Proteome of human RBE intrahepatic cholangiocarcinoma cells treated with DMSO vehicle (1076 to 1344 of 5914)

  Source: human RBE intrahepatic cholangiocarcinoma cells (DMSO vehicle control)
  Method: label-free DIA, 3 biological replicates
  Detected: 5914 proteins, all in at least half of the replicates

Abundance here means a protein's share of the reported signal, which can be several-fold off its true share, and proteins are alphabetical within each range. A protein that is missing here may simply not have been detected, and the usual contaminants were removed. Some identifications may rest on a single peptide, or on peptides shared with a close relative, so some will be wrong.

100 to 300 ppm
  Activator of basal transcription 1 (ABT1)
  3-ketoacyl-CoA thiolase, peroxisomal (ACAA1)
  Acetyl-CoA carboxylase 1 (ACACA)
  Acyl-coenzyme A thioesterase 13 (ACOT13)
  Acyl-coenzyme A thioesterase 9, mitochondrial (ACOT9)
  Actin-like protein 6A (ACTL6A)
  Double-stranded RNA-specific adenosine deaminase (ADAR)
  Adenylosuccinate lyase (ADSL)
  A-kinase anchor protein 13 (AKAP13)
  Aflatoxin B1 aldehyde reductase member 2 (AKR7A2)
  Aldehyde dehydrogenase family 16 member A1 (ALDH16A1)
  Anillin (ANLN)
  Annexin A6 (ANXA6)
  AP-1 complex subunit mu-1 (AP1M1)
  AP-2 complex subunit sigma (AP2S1)
  Acylamino-acid-releasing enzyme (APEH)
  Apoptosis inhibitor 5 (API5)
  Adipocyte plasma membrane-associated protein (APMAP)
  ADP-ribosylation factor 1 (ARF1)
  Actin-related protein 2/3 complex subunit 1B (ARPC1B)
  Endoplasmic reticulum transmembrane helix translocase (ATP13A1)
  Tyrosine-protein kinase receptor UFO (AXL)
  BAR/IMD domain-containing adapter protein 2 (BAIAP2)
  Pre-mRNA-splicing factor SPF27 (BCAS2)
  Myc box-dependent-interacting protein 1 (BIN1)
  Transcription factor BTF3 (BTF3)
  Calretinin (CALB2)
  Histone-arginine methyltransferase CARM1 (CARM1)
  G2/mitotic-specific cyclin-B1 (CCNB1)
  CD9 antigen (CD9)
  Cell division control protein 42 homolog (CDC42)
  Cadherin-1 (CDH1)
  Cadherin-2 (CDH2)
  CDK5 regulatory subunit-associated protein 2 (CDK5RAP2)
  Cysteine dioxygenase type 1 (CDO1)
  Calcium homeostasis endoplasmic reticulum protein (CHERP)
  Chromatin accessibility complex protein 1 (CHRAC1)
  Cytoskeleton-associated protein 4 (CKAP4)
  Cytoskeleton-associated protein 5 (CKAP5)
  Collagen alpha-1(XIII) chain (COL13A1)
  Carboxypeptidase D (CPD)
  Cleavage and polyadenylation specificity factor subunit 1 (CPSF1)
  Carnitine O-palmitoyltransferase 1, liver isoform (CPT1A)
  Death domain-containing protein CRADD (CRADD)
  Carnitine O-acetyltransferase (CRAT)
  Tyrosine-protein kinase CSK (CSK)
  Cleavage stimulation factor subunit 2 (CSTF2)
  C-terminal-binding protein 2 (CTBP2)
  Beta-catenin-like protein 1 (CTNNBL1)
  Cytochrome b5 type B (CYB5B)
  CYFIP-related Rac1 interactor B (CYRIB)
  Dolichyl-diphosphooligosaccharide--protein glycosyltransferase subunit DAD1 (DAD1)
  Lipoamide acyltransferase component of branched-chain alpha-keto acid dehydrogenase complex, mitochondrial (DBT)
  Putative hydrolase DDAH2 (DDAH2)
  ATP-dependent RNA helicase DDX50 (DDX50)
  ATP-dependent RNA helicase DDX54 (DDX54)
  Protein diaphanous homolog 1 (DIAPH1)
  Disco-interacting protein 2 homolog B (DIP2B)
  Exosome complex exonuclease RRP44 (DIS3)
  5-hydroxymethyl-dUMP N-hydrolase (DNPH1)
  Dipeptidyl peptidase 3 (DPP3)
  Dual specificity protein phosphatase 23 (DUSP23)
  Eukaryotic translation initiation factor 3 subunit M (EIF3M)
  Eukaryotic translation initiation factor 5B (EIF5B)
  Elongin-C (ELOC)
  Very long chain fatty acid elongase 5 (ELOVL5)
  Beta-enolase (ENO3)
  Band 4.1-like protein 1 (EPB41L1)
  Epidermal growth factor receptor kinase substrate 8-like protein 2 (EPS8L2)
  Endoplasmic reticulum aminopeptidase 1 (ERAP1)
  Erbin (ERBIN)
  Extended synaptotagmin-2 (ESYT2)
  Eukaryotic peptide chain release factor subunit 1 (ETF1)
  Farnesyl pyrophosphate synthase (FDPS)
  Fer-1-like protein 5 (FER1L5)
  Peptidyl-prolyl cis-trans isomerase FKBP10 (FKBP10)
  Peptidyl-prolyl cis-trans isomerase FKBP2 (FKBP2)
  Peptidyl-prolyl cis-trans isomerase FKBP3 (FKBP3)
  Peptidyl-prolyl cis-trans isomerase FKBP8 (FKBP8)
  pre-rRNA 2'-O-ribose RNA methyltransferase FTSJ3 (FTSJ3)
  Guanidinoacetate N-methyltransferase (GAMT)
  Glutamate--cysteine ligase regulatory subunit (GCLM)
  Gem-associated protein 2 (GEMIN2)
  Gem-associated protein 5 (GEMIN5)
  Golgi to ER traffic protein 4 homolog (GET4)
  Gamma-glutamylcyclotransferase (GGCT)
  DNA replication complex GINS protein PSF3 (GINS3)
  Lactoylglutathione lyase (GLO1)
  GPALPP motifs-containing protein 1 (GPALPP1)
  Trifunctional enzyme subunit beta, mitochondrial (HADHB)
  Hepatoma-derived growth factor (HDGF)
  HLA class I histocompatibility antigen, C alpha chain (HLA-C)
  High mobility group protein B3 (HMGB3)
  Heterochromatin protein 1-binding protein 3 (HP1BP3)
  E3 ubiquitin-protein ligase HUWE1 (HUWE1)
  Protein Red (IK)
  Scaffold protein ILK (ILK)
  Integrin-linked kinase-associated serine/threonine phosphatase 2C (ILKAP)
  U3 small nucleolar ribonucleoprotein protein IMP3 (IMP3)
  Inositol monophosphatase 1 (IMPA1)
  Isochorismatase domain-containing protein 2 (ISOC2)
  Kinesin-like protein KIF24 (KIF24)
  Kinesin-like protein (KIF2A)
  KRR1 small subunit processome component homolog (KRR1)
  Ladinin-1 (LAD1)
  La-related protein 4B (LARP4B)
  Galectin-1 (LGALS1)
  Lipoma-preferred partner (LPP)
  Leucine-rich repeat-containing protein 40 (LRRC40)
  Leucine-rich repeat-containing protein 47 (LRRC47)
  Protein mago nashi homolog 2 (MAGOHB)
  Mitogen-activated protein kinase 1 (MAPK1)
  Malignant T-cell-amplified sequence 1 (MCTS1)
  Methionine aminopeptidase 1 (METAP1)
  Methionine aminopeptidase 2 (METAP2)
  Corrinoid adenosyltransferase MMAB (MMAB)
  Double-strand break repair protein MRE11 (MRE11)
  Large ribosomal subunit protein uL1m (MRPL1)
  Large ribosomal subunit protein mL62 (MRPL58)
  Small ribosomal subunit protein uS11m (MRPS11)
  Small ribosomal subunit protein mS40 (MRPS18B)
  Small ribosomal subunit protein mS26 (MRPS26)
  Small ribosomal subunit protein mS27 (MRPS27)
  Small ribosomal subunit protein uS5m (MRPS5)
  mRNA turnover protein 4 homolog (MRTO4)
  DNA mismatch repair protein Msh2 (MSH2)
  ATP synthase F(0) complex subunit 8 (MT-ATP8)
  Multivesicular body subunit 12A (MVB12A)
  MYG1 exonuclease (MYG1)
  N-acetylneuraminate-9-phosphate synthase (NANS)
  Alpha-soluble NSF attachment protein (NAPA)
  NADH dehydrogenase [ubiquinone] 1 alpha subcomplex assembly factor 3 (NDUFAF3)
  NADH-ubiquinone oxidoreductase 75 kDa subunit, mitochondrial (NDUFS1)
  NADH dehydrogenase [ubiquinone] iron-sulfur protein 3, mitochondrial (NDUFS3)
  Sialidase-1 (NEU1)
  Nuclear factor 1 (NFIB)
  NHL repeat-containing protein 2 (NHLRC2)
  Protein NipSnap homolog 2 (NIPSNAP2)
  Notchless protein homolog 1 (NLE1)
  Nucleolar complex protein 3 homolog (NOC3L)
  Polynucleotide 5'-hydroxyl-kinase NOL9 (NOL9)
  H/ACA ribonucleoprotein complex subunit 3 (NOP10)
  NPC intracellular cholesterol transporter 1 (NPC1)
  Neuropilin-1 (NRP1)
  Cytosolic Fe-S cluster assembly factor NUBP2 (NUBP2)
  NudC domain-containing protein 1 (NUDCD1)
  Nuclear pore complex protein Nup88 (NUP88)
  OCIA domain-containing protein 2 (OCIAD2)
  Serine/threonine-protein kinase PAK 2 (PAK2)
  Palladin (PALLD)
  Protein PALS2 (PALS2)
  Pterin-4-alpha-carbinolamine dehydratase (PCBD1)
  Protein RRP5 homolog (PDCD11)
  ATP-dependent 6-phosphofructokinase, muscle type (PFKM)
  Serine/threonine-protein phosphatase PGAM5, mitochondrial (PGAM5)
  GPI-anchor transamidase (PIGK)
  Plasminogen receptor (KT) (PLGRKT)
  Mitochondrial-processing peptidase subunit beta (PMPCB)
  DNA-directed RNA polymerases I and III subunit RPAC2 (POLR1D)
  DNA-directed RNA polymerase I subunit RPA34 (POLR1G)
  DNA-directed RNA polymerases I, II, and III subunit RPABC1 (POLR2E)
  DNA-directed RNA polymerase II subunit RPB9 (POLR2I)
  Peptidyl-prolyl cis-trans isomerase F, mitochondrial (PPIF)
  Peptidyl-prolyl cis-trans isomerase H (PPIH)
  Protein phosphatase 1 regulatory subunit 12A (PPP1R12A)
  RelA-associated inhibitor (PPP1R13L)
  cAMP-dependent protein kinase type I-alpha regulatory subunit (PRKAR1A)
  U4/U6 small nuclear ribonucleoprotein Prp3 (PRPF3)
  Pre-mRNA-processing-splicing factor 8 (PRPF8)
  Peroxiredoxin-like 2A (PRXL2A)
  PC4 and SFRS1-interacting protein (PSIP1)
  26S proteasome non-ATPase regulatory subunit 10 (PSMD10)
  26S proteasome non-ATPase regulatory subunit 12 (PSMD12)
  26S proteasome non-ATPase regulatory subunit 13 (PSMD13)
  26S proteasome non-ATPase regulatory subunit 8 (PSMD8)
  Proteasome inhibitor PI31 subunit (PSMF1)
  Receptor-type tyrosine-protein phosphatase alpha (PTPRA)
  R3H domain-containing protein 4 (R3HDM4)
  Ras-related protein Rab-13 (RAB13)
  Ras-related C3 botulinum toxin substrate 3 (RAC3)
  Double-strand-break repair protein rad21 homolog (RAD21)
  DNA repair protein RAD50 (RAD50)
  RNA-binding protein Raly (RALY)
  RNA-binding protein 47 (RBM47)
  E3 ubiquitin-protein ligase RNF213 (RNF213)
  mRNA cap guanine-N(7) methyltransferase (RNMT)
  RNA-binding protein RO60 (RO60)
  Replication protein A 70 kDa DNA-binding subunit (RPA1)
  Large ribosomal subunit protein eL34 (RPL34)
  Large ribosomal subunit protein uL29 (RPL35)
  Large ribosomal subunit protein eL43 (RPL37A)
  Large ribosomal subunit protein uL6 (RPL9)
  Regulation of nuclear pre-mRNA domain-containing protein 1B (RPRD1B)
  Ras-related GTP-binding protein B (RRAGB/RRAGA)
  Ribosome-binding protein 1 (RRBP1)
  Ribosome biogenesis regulatory protein homolog (RRS1)
  Ras suppressor protein 1 (RSU1)
  Scaffold attachment factor B2 (SAFB2)
  Succinate dehydrogenase [ubiquinone] flavoprotein subunit, mitochondrial (SDHA)
  Protein transport protein Sec16A (SEC16A)
  Protein transport protein Sec61 subunit gamma (SEC61G)
  Septin-11 (SEPTIN11)
  SERPINE1 mRNA-binding protein 1 (SERBP1)
  Splicing factor 1 (SF1)
  Splicing factor 3B subunit 1 (SF3B1)
  Splicing factor, suppressor of white-apricot homolog (SFSWAP)
  SH2 domain-containing protein 5 (SH2D5)
  SH3 domain-containing kinase-binding protein 1 (SH3KBP1)
  SHC-transforming protein 1 (SHC1)
  Shootin-1 (SHTN1)
  Natural resistance-associated macrophage protein 2 (SLC11A2)
  Mothers against decapentaplegic homolog 2 (SMAD2)
  Structural maintenance of chromosomes protein 2 (SMC2)
  Structural maintenance of chromosomes protein 4 (SMC4)
  Structural maintenance of chromosomes flexible hinge domain-containing protein 1 (SMCHD1)
  Survival motor neuron protein (SMN1)
  U4/U6.U5 small nuclear ribonucleoprotein 27 kDa protein (SNRNP27)
  Beta-1-syntrophin (SNTB1)
  Sorting nexin-1 (SNX1)
  Protein SON (SON)
  C-Jun-amino-terminal kinase-interacting protein 4 (SPAG9)
  Protein spinster homolog 1 (SPNS1)
  Sepiapterin reductase (SPR)
  Serine palmitoyltransferase 1 (SPTLC1)
  Sulfide:quinone oxidoreductase, mitochondrial (SQOR)
  Signal recognition particle subunit SRP68 (SRP68)
  SRSF protein kinase 1 (SRPK1)
  Lupus La protein (SSB)
  Double-stranded RNA-binding protein Staufen homolog 1 (STAU1)
  Metalloreductase STEAP3 (STEAP3)
  Stomatin (STOM)
  E3 ubiquitin-protein ligase CHIP (STUB1)
  Syntaxin-7 (STX7)
  Succinate--CoA ligase [ADP/GDP-forming] subunit alpha, mitochondrial (SUCLG1)
  Succinate--CoA ligase [GDP-forming] subunit beta, mitochondrial (SUCLG2)
  Surfeit locus protein 4 (SURF4)
  Threonine--tRNA ligase, mitochondrial (TARS2)
  TBC1 domain family member 13 (TBC1D13)
  Very-long-chain enoyl-CoA reductase (TECR)
  Protein TFG (TFG)
  THO complex subunit 1 (THOC1)
  Mitochondrial import inner membrane translocase subunit Tim10 (TIMM10)
  Mitochondrial import inner membrane translocase subunit Tim23 (TIMM23)
  Transmembrane 9 superfamily member 3 (TM9SF3)
  Transmembrane protein 43 (TMEM43)
  Transportin-3 (TNPO3)
  Mitochondrial import receptor subunit TOM40 homolog (TOMM40)
  DNA topoisomerase I, mitochondrial (TOP1MT)
  DNA topoisomerase 2-beta (TOP2B)
  DNA topoisomerase 3-alpha (TOP3A)
  Tropomyosin alpha-1 chain (TPM1)
  Beta tropomyosin isoform (TPM2)
  Translationally-controlled tumor protein (TPT1)
  TRIO and F-actin-binding protein (TRIOBP)
  Pre-rRNA-processing protein TSR1 homolog (TSR1)
  Thiosulfate sulfurtransferase (TST)
  Elongation factor Tu, mitochondrial (TUFM)
  Twinfilin-2 (TWF2)
  Splicing factor U2AF 65 kDa subunit (U2AF2)
  SUMO-activating enzyme subunit 2 (UBA2)
  Ubiquitin carboxyl-terminal hydrolase isozyme L5 (UCHL5)
  Ubiquitin-fold modifier 1 (UFM1)
  Ubiquitin carboxyl-terminal hydrolase 10 (USP10)
  U3 small nucleolar RNA-associated protein 4 homolog (UTP4)
  Vitamin K epoxide reductase complex subunit 1 (VKORC1)
  WD repeat-containing protein 5 (WDR5)
  WD repeat-containing protein 75 (WDR75)
  Xaa-Pro aminopeptidase 1 (XPNPEP1)
  14-3-3 protein eta (YWHAH)